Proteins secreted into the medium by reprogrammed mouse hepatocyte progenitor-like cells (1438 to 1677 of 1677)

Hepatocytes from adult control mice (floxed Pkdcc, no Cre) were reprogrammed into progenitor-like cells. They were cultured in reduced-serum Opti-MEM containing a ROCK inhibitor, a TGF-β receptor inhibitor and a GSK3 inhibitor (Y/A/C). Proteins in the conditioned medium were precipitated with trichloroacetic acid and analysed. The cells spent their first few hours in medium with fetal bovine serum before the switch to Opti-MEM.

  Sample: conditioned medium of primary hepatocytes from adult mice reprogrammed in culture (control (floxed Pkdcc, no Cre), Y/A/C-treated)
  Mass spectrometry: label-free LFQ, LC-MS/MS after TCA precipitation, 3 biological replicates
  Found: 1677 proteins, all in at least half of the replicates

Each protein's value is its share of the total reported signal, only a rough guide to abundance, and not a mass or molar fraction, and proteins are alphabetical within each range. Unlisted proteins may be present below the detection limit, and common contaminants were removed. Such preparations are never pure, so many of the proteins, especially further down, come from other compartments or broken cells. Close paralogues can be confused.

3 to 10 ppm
{"gene": "Aacs", "description": "Acetoacetyl-CoA synthetase", "known_location": "cytoplasm and cytosol"}
{"gene": "Abcc4", "description": "ATP-binding cassette sub-family C member 4", "known_location": "basolateral cell membrane and apical cell membrane"}
{"gene": "Abhd11", "description": "sn-1-specific diacylglycerol lipase ABHD11", "known_location": "mitochondrion"}
{"gene": "Acadm", "description": "Medium-chain specific acyl-CoA dehydrogenase, mitochondrial", "known_location": "mitochondrion"}
{"gene": "Acadvl", "description": "Very long-chain specific acyl-CoA dehydrogenase, mitochondrial", "known_location": "mitochondrion"}
{"gene": "Acot13", "description": "Acyl-coenzyme A thioesterase 13", "known_location": "cytoplasm and cytosol"}
{"gene": "Acot7", "description": "Cytosolic acyl coenzyme A thioester hydrolase", "known_location": "cytoplasm and cytosol"}
{"gene": "Actl6a", "description": "Actin-like protein 6A", "known_location": "nucleus"}
{"gene": "Adamts9", "description": "ADAM metallopeptidase with thrombospondin type 1 motif 9", "known_location": ""}
{"gene": "Adi1", "description": "Acireductone dioxygenase", "known_location": "cytoplasm and nucleus"}
{"gene": "Afg3l2", "description": "Mitochondrial inner membrane m-AAA protease component AFG3L2", "known_location": "mitochondrion"}
{"gene": "Ahcyl1", "description": "S-adenosylhomocysteine hydrolase-like protein 1", "known_location": "endoplasmic reticulum and cytoplasm"}
{"gene": "Aimp2", "description": "Aminoacyl tRNA synthase complex-interacting multifunctional protein 2", "known_location": "cytoplasm and cytosol"}
{"gene": "Aldh5a1", "description": "Succinate-semialdehyde dehydrogenase, mitochondrial", "known_location": "mitochondrion"}
{"gene": "Aldh6a1", "description": "Methylmalonate-semialdehyde/malonate-semialdehyde dehydrogenase [acylating], mitochondrial", "known_location": "mitochondrion"}
{"gene": "Alyref/Alyref2", "description": "THO complex subunit 4", "known_location": "nucleus and cytoplasm"}
{"gene": "Angptl3", "description": "Angiopoietin-related protein 3", "known_location": "secreted and cell projection"}
{"gene": "Ap2s1", "description": "AP-2 complex subunit sigma", "known_location": "cell membrane and membrane"}
{"gene": "Apip", "description": "Methylthioribulose-1-phosphate dehydratase", "known_location": "cytoplasm"}
{"gene": "Arg1", "description": "Arginase-1", "known_location": "cytoplasm and cytoplasmic granule"}
{"gene": "Atg3", "description": "Ubiquitin-like-conjugating enzyme ATG3", "known_location": "cytoplasm"}
{"gene": "Atg7", "description": "Ubiquitin-like modifier-activating enzyme ATG7", "known_location": "cytoplasm and preautophagosomal structure"}
{"gene": "Atp6v0d1", "description": "V-type proton ATPase subunit d 1", "known_location": "membrane and lysosome"}
{"gene": "Atp6v1c1", "description": "V-type proton ATPase subunit C 1", "known_location": "cytoplasmic vesicle and secretory vesicle"}
{"gene": "Bag3", "description": "BAG family molecular chaperone regulator 3", "known_location": "nucleus and cytoplasm"}
{"gene": "Bola2", "description": "BolA-like protein 2", "known_location": "cytoplasm and nucleus"}
{"gene": "Cadm1", "description": "Cell adhesion molecule 1", "known_location": "cell membrane and synaptic cell membrane"}
{"gene": "Casp3", "description": "Caspase-3", "known_location": "cytoplasm"}
{"gene": "Cd151", "description": "CD151 antigen", "known_location": "cell membrane"}
{"gene": "Cdc37", "description": "Hsp90 co-chaperone Cdc37", "known_location": "cytoplasm"}
{"gene": "Cdh17", "description": "Cadherin-17", "known_location": "cell membrane"}
{"gene": "Celf1", "description": "CUGBP Elav-like family member 1", "known_location": "nucleus and cytoplasm"}
{"gene": "Cenpv", "description": "Centromere protein V", "known_location": "chromosome and centromere"}
{"gene": "Chchd2", "description": "Coiled-coil-helix-coiled-coil-helix domain-containing protein 2", "known_location": "nucleus and mitochondrion"}
{"gene": "Chmp4b", "description": "Charged multivesicular body protein 4b", "known_location": "cytoplasm and cytosol"}
{"gene": "Chst15", "description": "Carbohydrate sulfotransferase 15", "known_location": "Golgi"}
{"gene": "Cldn2", "description": "Claudin-2", "known_location": "cell junction and tight junction"}
{"gene": "Cln5", "description": "Bis(monoacylglycero)phosphate synthase CLN5", "known_location": "lysosome and membrane"}
{"gene": "Clpp", "description": "ATP-dependent Clp protease proteolytic subunit, mitochondrial", "known_location": "mitochondrion"}
{"gene": "Cmbl", "description": "Carboxymethylenebutenolidase homolog", "known_location": "cytoplasm and cytosol"}
{"gene": "Cope", "description": "Coatomer subunit epsilon", "known_location": "cytoplasm and Golgi"}
{"gene": "Cops3", "description": "COP9 signalosome complex subunit 3", "known_location": "cytoplasm and nucleus"}
{"gene": "Cops4", "description": "COP9 signalosome complex subunit 4", "known_location": "cytoplasm and nucleus"}
{"gene": "Cpox", "description": "Oxygen-dependent coproporphyrinogen-III oxidase, mitochondrial", "known_location": "mitochondrion"}
{"gene": "Crim1", "description": "Cysteine-rich motor neuron 1 protein", "known_location": "membrane"}
{"gene": "Ctbp1", "description": "C-terminal-binding protein 1", "known_location": "cytoplasm and nucleus"}
{"gene": "Ctla2a", "description": "Protein CTLA-2-alpha", "known_location": "secreted"}
{"gene": "Cul4b", "description": "Cullin-4B", "known_location": "cytoplasm and nucleus"}
{"gene": "Cyb5b", "description": "Cytochrome b5 type B", "known_location": "mitochondrion"}
{"gene": "Dcaf8", "description": "DDB1- and CUL4-associated factor 8", "known_location": "nucleus and cytoplasm"}
{"gene": "Ddi2", "description": "Protein DDI1 homolog 2", "known_location": "cytoplasm and cytosol"}
{"gene": "Ddx3x/D1Pas1", "description": "ATP-dependent RNA helicase DDX3X", "known_location": "cell membrane and nucleus"}
{"gene": "Dglucy", "description": "D-glutamate cyclase, mitochondrial", "known_location": "mitochondrion"}
{"gene": "Diaph1", "description": "Protein diaphanous homolog 1", "known_location": "cell membrane and cell projection"}
{"gene": "Dnaja1", "description": "DnaJ homolog subfamily A member 1", "known_location": "membrane and cytoplasm"}
{"gene": "Dnajb4", "description": "DnaJ homolog subfamily B member 4", "known_location": "cytoplasm and cell membrane"}
{"gene": "Drg1", "description": "Developmentally-regulated GTP-binding protein 1", "known_location": "nucleus and cytoplasm"}
{"gene": "Dsp", "description": "Desmoplakin", "known_location": "cell junction and desmosome"}
{"gene": "Ecpas", "description": "Proteasome adapter and scaffold protein ECM29", "known_location": "endoplasmic reticulum and endosome"}
{"gene": "Eef1e1", "description": "Eukaryotic translation elongation factor 1 epsilon-1", "known_location": "cytoplasm and nucleus"}
{"gene": "Eif2a", "description": "Eukaryotic translation initiation factor 2A", "known_location": ""}
{"gene": "Eif4b", "description": "Eukaryotic translation initiation factor 4B", "known_location": ""}
{"gene": "Eif5", "description": "Eukaryotic translation initiation factor 5", "known_location": "cytoplasm"}
{"gene": "Eml2", "description": "Echinoderm microtubule-associated protein-like 2", "known_location": "cytoplasm and cytoskeleton"}
{"gene": "Eml4", "description": "Echinoderm microtubule-associated protein-like 4", "known_location": "cytoplasm and cytoskeleton"}
{"gene": "Enpp5", "description": "Ectonucleotide pyrophosphatase/phosphodiesterase family member 5", "known_location": "secreted and membrane"}
{"gene": "Entpd2", "description": "Ectonucleoside triphosphate diphosphohydrolase 2", "known_location": "cell membrane"}
{"gene": "Entpd6", "description": "Ectonucleoside triphosphate diphosphohydrolase 6", "known_location": "Golgi and secreted"}
{"gene": "Eps8l2", "description": "Epidermal growth factor receptor kinase substrate 8-like protein 2", "known_location": "cytoplasm and cell projection"}
{"gene": "Fech", "description": "Ferrochelatase, mitochondrial", "known_location": "mitochondrion"}
{"gene": "Fgfrl1", "description": "Fibroblast growth factor receptor-like 1", "known_location": "cell membrane"}
{"gene": "Fnta", "description": "Protein farnesyltransferase/geranylgeranyltransferase type-1 subunit alpha", "known_location": ""}
{"gene": "Furin", "description": "Furin", "known_location": "Golgi and cell membrane"}
{"gene": "G3bp2", "description": "Ras GTPase-activating protein-binding protein 2", "known_location": "cytoplasm and stress granule"}
{"gene": "Galm", "description": "Galactose mutarotase", "known_location": "cytoplasm"}
{"gene": "Gart", "description": "Trifunctional purine biosynthetic protein adenosine-3", "known_location": ""}
{"gene": "Gatd3", "description": "Glutamine amidotransferase-like class 1 domain-containing protein 3, mitochondrial", "known_location": "mitochondrion"}
{"gene": "Gcat", "description": "2-amino-3-ketobutyrate coenzyme A ligase, mitochondrial", "known_location": "mitochondrion and nucleus"}
{"gene": "Gm10110", "description": "Polyadenylate-binding protein", "known_location": ""}
{"gene": "Gm6793", "description": "Heterogeneous nuclear ribonucleoprotein A3", "known_location": ""}
{"gene": "Gmps", "description": "GMP synthase [glutamine-hydrolyzing]", "known_location": "cytoplasm and cytosol"}
{"gene": "Gpd1l", "description": "Glycerol-3-phosphate dehydrogenase 1-like protein", "known_location": "cytoplasm"}
{"gene": "Grpel1", "description": "GrpE protein homolog 1, mitochondrial", "known_location": "mitochondrion"}
{"gene": "Hadha", "description": "Trifunctional enzyme subunit alpha, mitochondrial", "known_location": "mitochondrion"}
{"gene": "Hagh", "description": "Hydroxyacylglutathione hydrolase, mitochondrial", "known_location": "mitochondrion and cytoplasm"}
{"gene": "Hdlbp", "description": "Vigilin", "known_location": "cytoplasm and nucleus"}
{"gene": "Heg1", "description": "Protein HEG homolog 1", "known_location": "cell membrane and cell junction"}
{"gene": "Hibadh", "description": "3-hydroxyisobutyrate dehydrogenase, mitochondrial", "known_location": "mitochondrion"}
{"gene": "Hmgcs2", "description": "Hydroxymethylglutaryl-CoA synthase, mitochondrial", "known_location": "mitochondrion"}
{"gene": "Hnrnpul1", "description": "Heterogeneous nuclear ribonucleoprotein U-like protein 1", "known_location": "nucleus"}
{"gene": "Hs1bp3", "description": "HCLS1-binding protein 3", "known_location": ""}
{"gene": "Hs2st1", "description": "Heparan sulfate 2-O-sulfotransferase 1", "known_location": "Golgi"}
{"gene": "Hsd17b4", "description": "Peroxisomal multifunctional enzyme type 2", "known_location": "peroxisome"}
{"gene": "Iars2", "description": "Isoleucine--tRNA ligase, mitochondrial", "known_location": "mitochondrion"}
{"gene": "Igsf1", "description": "Immunoglobulin superfamily member 1", "known_location": "membrane and secreted"}
{"gene": "Ildr2", "description": "Immunoglobulin-like domain-containing receptor 2", "known_location": "endoplasmic reticulum and cell junction"}
{"gene": "Immt", "description": "MICOS complex subunit Mic60", "known_location": "mitochondrion"}
{"gene": "Inhbb", "description": "Inhibin beta B chain", "known_location": "secreted"}
{"gene": "Ipo4", "description": "Importin-4", "known_location": "cytoplasm and nucleus"}
{"gene": "Ipo9", "description": "Importin-9", "known_location": "cytoplasm and nucleus"}
{"gene": "Kazald1", "description": "Kazal-type serine protease inhibitor domain-containing protein 1", "known_location": "secreted and extracellular space"}
{"gene": "Kyat1", "description": "Kynurenine--oxoglutarate transaminase 1", "known_location": "cytoplasm and cytosol"}
{"gene": "Lcmt1", "description": "Leucine carboxyl methyltransferase 1", "known_location": ""}
{"gene": "Lif", "description": "Leukemia inhibitory factor", "known_location": "secreted"}
{"gene": "Lonp1", "description": "Lon protease homolog, mitochondrial", "known_location": "mitochondrion"}
{"gene": "Lrrfip2", "description": "Leucine-rich repeat flightless-interacting protein 2", "known_location": ""}
{"gene": "Ly75", "description": "Lymphocyte antigen 75", "known_location": "membrane"}
{"gene": "Lypla1", "description": "Acyl-protein thioesterase 1", "known_location": "cytoplasm and cell membrane"}
{"gene": "Map1s", "description": "Microtubule-associated protein 1S", "known_location": "nucleus and cytoplasm"}
{"gene": "Map4", "description": "Microtubule-associated protein 4", "known_location": "cytoplasm and cytoskeleton"}
{"gene": "Marcks", "description": "Myristoylated alanine-rich C-kinase substrate", "known_location": "cell membrane and cytoplasm"}
{"gene": "Mat2b", "description": "Methionine adenosyltransferase 2 subunit beta", "known_location": ""}
{"gene": "Matr3", "description": "Matrin-3", "known_location": "nucleus"}
{"gene": "Mccc2", "description": "Methylcrotonoyl-CoA carboxylase beta chain, mitochondrial", "known_location": "mitochondrion"}
{"gene": "Metap1", "description": "Methionine aminopeptidase 1", "known_location": "cytoplasm"}
{"gene": "Metrnl", "description": "Meteorin-like protein", "known_location": "secreted"}
{"gene": "Mrps16", "description": "Small ribosomal subunit protein bS16m", "known_location": "mitochondrion"}
{"gene": "Mtco2", "description": "Cytochrome c oxidase subunit 2", "known_location": "mitochondrion"}
{"gene": "Myadm", "description": "Myeloid-associated differentiation marker", "known_location": "membrane"}
{"gene": "Mybbp1a", "description": "Myb-binding protein 1A", "known_location": "nucleus and nucleolus"}
{"gene": "Myo1b", "description": "Unconventional myosin-Ib", "known_location": ""}
{"gene": "Myo1e", "description": "Unconventional myosin-Ie", "known_location": "cytoplasm and cell junction"}
{"gene": "Naa15", "description": "N-alpha-acetyltransferase 15, NatA auxiliary subunit", "known_location": "cytoplasm and nucleus"}
{"gene": "Nae1", "description": "NEDD8-activating enzyme E1 regulatory subunit", "known_location": "cell membrane"}
{"gene": "Nans", "description": "N-acetylneuraminate-9-phosphate synthase", "known_location": "cytoplasm"}
{"gene": "Ncbp1", "description": "Nuclear cap-binding protein subunit 1", "known_location": "nucleus and cytoplasm"}
{"gene": "Nckap1", "description": "Nck-associated protein 1", "known_location": "cell membrane and cell projection"}
{"gene": "Nedd8", "description": "Ubiquitin-like protein NEDD8", "known_location": "nucleus"}
{"gene": "Nfu1", "description": "NFU1 iron-sulfur cluster scaffold homolog, mitochondrial", "known_location": "mitochondrion and cytoplasm"}
{"gene": "Nid2", "description": "Nidogen-2", "known_location": "secreted and extracellular space"}
{"gene": "Nif3l1", "description": "NIF3-like protein 1", "known_location": "cytoplasm and nucleus"}
{"gene": "Nrdc", "description": "Nardilysin", "known_location": "mitochondrion and cell projection"}
{"gene": "Nsf", "description": "Vesicle-fusing ATPase", "known_location": "cytoplasm"}
{"gene": "Nudt2", "description": "Bis(5'-nucleosyl)-tetraphosphatase [asymmetrical]", "known_location": ""}
{"gene": "Oat", "description": "Ornithine aminotransferase, mitochondrial", "known_location": "mitochondrion"}
{"gene": "Ogdhl", "description": "2-oxoglutarate dehydrogenase-like, mitochondrial", "known_location": ""}
{"gene": "Oxct1", "description": "Succinyl-CoA:3-ketoacid coenzyme A transferase 1, mitochondrial", "known_location": "mitochondrion"}
{"gene": "Oxsr1", "description": "Serine/threonine-protein kinase OSR1", "known_location": "cytoplasm"}
{"gene": "Parp1", "description": "Poly [ADP-ribose] polymerase 1", "known_location": "chromosome and nucleus"}
{"gene": "Pcyt1a", "description": "Choline-phosphate cytidylyltransferase A", "known_location": "cytoplasm and cytosol"}
{"gene": "Pdgfa", "description": "Platelet-derived growth factor subunit A", "known_location": "secreted"}
{"gene": "Pglyrp2", "description": "N-acetylmuramoyl-L-alanine amidase", "known_location": "secreted and membrane"}
{"gene": "Pgp", "description": "Glycerol-3-phosphate phosphatase", "known_location": ""}
{"gene": "Picalm", "description": "Phosphatidylinositol-binding clathrin assembly protein", "known_location": "cell membrane and membrane"}
{"gene": "Pir", "description": "Pirin", "known_location": "nucleus and cytoplasm"}
{"gene": "Plaa", "description": "Phospholipase A-2-activating protein", "known_location": "nucleus and cytoplasm"}
{"gene": "Plin3", "description": "Perilipin-3", "known_location": "lipid droplet and endosome membrane"}
{"gene": "Pmpca", "description": "Mitochondrial-processing peptidase subunit alpha", "known_location": "mitochondrion"}
{"gene": "Pon3", "description": "Serum paraoxonase/lactonase 3", "known_location": "secreted and extracellular space"}
{"gene": "Ppa1", "description": "Inorganic pyrophosphatase", "known_location": "cytoplasm"}
{"gene": "Ppp1r12a", "description": "Protein phosphatase 1 regulatory subunit 12A", "known_location": "cytoplasm and cytoskeleton"}
{"gene": "Ppp6r3", "description": "Serine/threonine-protein phosphatase 6 regulatory subunit 3", "known_location": "cytoplasm and nucleus"}
{"gene": "Prpf8", "description": "Pre-mRNA-processing-splicing factor 8", "known_location": "nucleus"}
{"gene": "Prss23", "description": "Serine protease 23", "known_location": "secreted"}
{"gene": "Psmd9", "description": "26S proteasome non-ATPase regulatory subunit 9", "known_location": ""}
{"gene": "Psme3", "description": "Proteasome activator complex subunit 3", "known_location": "nucleus and cytoplasm"}
{"gene": "Ptprm", "description": "Receptor-type tyrosine-protein phosphatase mu", "known_location": "cell membrane"}
{"gene": "Pts", "description": "6-pyruvoyl tetrahydrobiopterin synthase", "known_location": ""}
{"gene": "Rbbp4", "description": "Histone-binding protein RBBP4", "known_location": "nucleus and chromosome"}
{"gene": "Rbm39", "description": "RNA-binding protein 39", "known_location": "nucleus"}
{"gene": "Rcc2", "description": "Protein RCC2", "known_location": "nucleus and nucleolus"}
{"gene": "Rpl17", "description": "Large ribosomal subunit protein uL22", "known_location": "cytoplasm"}
{"gene": "Rpl24", "description": "Large ribosomal subunit protein eL24", "known_location": "cytoplasm"}
{"gene": "Rpl28", "description": "Large ribosomal subunit protein eL28", "known_location": "cytoplasm"}
{"gene": "Rpl31", "description": "Large ribosomal subunit protein eL31", "known_location": "cytoplasm"}
{"gene": "Rpl35a", "description": "Large ribosomal subunit protein eL33", "known_location": "cytoplasm"}
{"gene": "Rpl36", "description": "Large ribosomal subunit protein eL36", "known_location": "cytoplasm and cytosol"}
{"gene": "Rraga/Rragb", "description": "Ras-related GTP-binding protein A", "known_location": "cytoplasm and nucleus"}
{"gene": "Rragc", "description": "Ras-related GTP-binding protein C", "known_location": "cytoplasm and nucleus"}
{"gene": "RtcA", "description": "RNA 3'-terminal phosphate cyclase", "known_location": "nucleus and nucleoplasm"}
{"gene": "Rtcb", "description": "RNA-splicing ligase RtcB homolog", "known_location": "nucleus and cytoplasm"}
{"gene": "RTRAF", "description": "RNA transcription, translation and transport factor protein", "known_location": "nucleus and cytoplasm"}
{"gene": "Sarnp", "description": "SAP domain-containing ribonucleoprotein", "known_location": "nucleus"}
{"gene": "Sdhb", "description": "Succinate dehydrogenase [ubiquinone] iron-sulfur subunit, mitochondrial", "known_location": "mitochondrion"}
{"gene": "Sec23b", "description": "Protein transport protein Sec23B", "known_location": "cytoplasmic vesicle and copii-coated vesicle membrane"}
{"gene": "Sec23ip", "description": "SEC23-interacting protein", "known_location": "cytoplasmic vesicle and copii-coated vesicle membrane"}
{"gene": "Sec24c", "description": "SEC24 homolog C, COPII coat complex component", "known_location": ""}
{"gene": "Sf1", "description": "Splicing factor 1", "known_location": "nucleus"}
{"gene": "Sf3b1", "description": "Splicing factor 3B subunit 1", "known_location": "nucleus"}
{"gene": "Sgpl1", "description": "Sphingosine-1-phosphate lyase 1", "known_location": "endoplasmic reticulum"}
{"gene": "Shtn1", "description": "Shootin-1", "known_location": "perikaryon and cell projection"}
{"gene": "Slc25a3", "description": "Solute carrier family 25 member 3", "known_location": "mitochondrion"}
{"gene": "Slc25a4", "description": "ADP/ATP translocase 1", "known_location": "mitochondrion and membrane"}
{"gene": "Smarcc2", "description": "SWI/SNF complex subunit SMARCC2", "known_location": "nucleus"}
{"gene": "Snrpf", "description": "Small nuclear ribonucleoprotein F", "known_location": "cytoplasm and cytosol"}
{"gene": "Srrm1", "description": "Serine/arginine repetitive matrix protein 1", "known_location": "nucleus"}
{"gene": "Srsf5", "description": "Serine/arginine-rich splicing factor 5", "known_location": "nucleus"}
{"gene": "Strap", "description": "Serine-threonine kinase receptor-associated protein", "known_location": "cytoplasm and nucleus"}
{"gene": "Suclg2", "description": "Succinate--CoA ligase [GDP-forming] subunit beta, mitochondrial", "known_location": "mitochondrion"}
{"gene": "Sugt1", "description": "Protein SGT1 homolog", "known_location": "cytoplasm and nucleus"}
{"gene": "Sumo1", "description": "Small ubiquitin-related modifier 1", "known_location": "nucleus and cytoplasm"}
{"gene": "Tbc1d17", "description": "TBC1 domain family member 17", "known_location": "cytoplasmic vesicle and autophagosome"}
{"gene": "Tbcb", "description": "Tubulin-folding cofactor B", "known_location": "cytoplasm and cytoskeleton"}
{"gene": "Tecr", "description": "Very-long-chain enoyl-CoA reductase", "known_location": "endoplasmic reticulum"}
{"gene": "Tmed7", "description": "Transmembrane emp24 domain-containing protein 7", "known_location": ""}
{"gene": "Tom1l1", "description": "TOM1-like protein 1", "known_location": "Golgi and endosome membrane"}
{"gene": "Tomm70", "description": "Mitochondrial import receptor subunit TOM70", "known_location": "mitochondrion"}
{"gene": "Tor1aip2", "description": "Torsin-1A-interacting protein 2", "known_location": "endoplasmic reticulum and nucleus"}
{"gene": "Tpd52l2", "description": "Tumor protein D54", "known_location": ""}
{"gene": "Tpr", "description": "Nucleoprotein TPR", "known_location": "nucleus and nuclear pore complex"}
{"gene": "Tra2b", "description": "Transformer-2 protein homolog beta", "known_location": "nucleus"}
{"gene": "Trap1", "description": "Heat shock protein 75 kDa, mitochondrial", "known_location": "mitochondrion"}
{"gene": "Trem2", "description": "Triggering receptor expressed on myeloid cells 2", "known_location": "cell membrane and secreted"}
{"gene": "Tspan14", "description": "Tetraspanin-14", "known_location": "cell membrane"}
{"gene": "Ttyh3", "description": "Protein tweety homolog 3", "known_location": "cell membrane"}
{"gene": "Uba2", "description": "SUMO-activating enzyme subunit 2", "known_location": "cytoplasm and nucleus"}
{"gene": "Uba6", "description": "Ubiquitin-like modifier-activating enzyme 6", "known_location": ""}
{"gene": "Ubqln1", "description": "Ubiquilin-1", "known_location": "nucleus and cytoplasm"}
{"gene": "Ubr4", "description": "E3 ubiquitin-protein ligase UBR4", "known_location": "cytoplasm and cytoskeleton"}
{"gene": "Unc5b", "description": "Netrin receptor UNC5B", "known_location": "cell membrane and membrane raft"}
{"gene": "Utrn", "description": "Utrophin", "known_location": ""}
{"gene": "Vapb", "description": "Vesicle-associated membrane protein-associated protein B", "known_location": "endoplasmic reticulum"}
{"gene": "Vasp", "description": "Vasodilator-stimulated phosphoprotein", "known_location": "cytoplasm and cytoskeleton"}
{"gene": "Vps35l", "description": "VPS35 endosomal protein-sorting factor-like", "known_location": "membrane and endosome"}
{"gene": "Vps37c", "description": "Vacuolar protein sorting-associated protein 37C", "known_location": "late endosome membrane"}
{"gene": "Xpnpep1", "description": "Xaa-Pro aminopeptidase 1", "known_location": "cytoplasm and cytosol"}
{"gene": "Ykt6", "description": "Synaptobrevin homolog YKT6", "known_location": "cytoplasm and cytosol"}

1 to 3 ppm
{"symbol": "Acaa1a", "protein_name": "3-ketoacyl-CoA thiolase A, peroxisomal", "known_location": "peroxisome"}
{"symbol": "Acad9", "protein_name": "Complex I assembly factor ACAD9, mitochondrial", "known_location": "mitochondrion"}
{"symbol": "Aimp1", "protein_name": "Aminoacyl tRNA synthase complex-interacting multifunctional protein 1", "known_location": "nucleus and cytoplasm"}
{"symbol": "Aldh4a1", "protein_name": "Delta-1-pyrroline-5-carboxylate dehydrogenase, mitochondrial", "known_location": "mitochondrion"}
{"symbol": "Ap3b1", "protein_name": "AP-3 complex subunit beta-1", "known_location": "cytoplasmic vesicle and clathrin-coated vesicle membrane"}
{"symbol": "Basp1", "protein_name": "Brain acid soluble protein 1", "known_location": "cell membrane and cell projection"}
{"symbol": "Ctnnd1", "protein_name": "Catenin delta-1", "known_location": "cell junction and adherens junction"}
{"symbol": "Efnb2", "protein_name": "Ephrin-B2", "known_location": "cell membrane and cell junction"}
{"symbol": "Epb41l2", "protein_name": "Band 4.1-like protein 2", "known_location": "cytoplasm and cytoskeleton"}
{"symbol": "Fblim1", "protein_name": "Filamin-binding LIM protein 1", "known_location": "cell junction and focal adhesion"}
{"symbol": "Impdh2", "protein_name": "Inosine-5'-monophosphate dehydrogenase 2", "known_location": "cytoplasm and nucleus"}
{"symbol": "Kcmf1", "protein_name": "E3 ubiquitin-protein ligase KCMF1", "known_location": "cytoplasm and late endosome"}
{"symbol": "Lrpprc", "protein_name": "Leucine-rich PPR motif-containing protein, mitochondrial", "known_location": "mitochondrion and nucleus"}
{"symbol": "Maoa", "protein_name": "Amine oxidase [flavin-containing] A", "known_location": "mitochondrion"}
{"symbol": "Rpl35", "protein_name": "Large ribosomal subunit protein uL29", "known_location": "cytoplasm"}
{"symbol": "Rpn1", "protein_name": "Dolichyl-diphosphooligosaccharide--protein glycosyltransferase subunit 1", "known_location": "endoplasmic reticulum"}
{"symbol": "Rpn2", "protein_name": "Dolichyl-diphosphooligosaccharide--protein glycosyltransferase subunit 2", "known_location": "endoplasmic reticulum"}
{"symbol": "Sqor", "protein_name": "Sulfide:quinone oxidoreductase, mitochondrial", "known_location": "mitochondrion"}
{"symbol": "Stat3", "protein_name": "Signal transducer and activator of transcription 3", "known_location": "cytoplasm and nucleus"}
{"symbol": "Stom", "protein_name": "Stomatin", "known_location": "cell membrane and cytoplasm"}
{"symbol": "Uqcrc1", "protein_name": "Cytochrome b-c1 complex subunit 1, mitochondrial", "known_location": "mitochondrion"}
{"symbol": "Vdac1", "protein_name": "Non-selective voltage-gated ion channel VDAC1", "known_location": "mitochondrion and cell membrane"}
{"symbol": "Vps37b", "protein_name": "Vacuolar protein sorting-associated protein 37B", "known_location": "late endosome membrane"}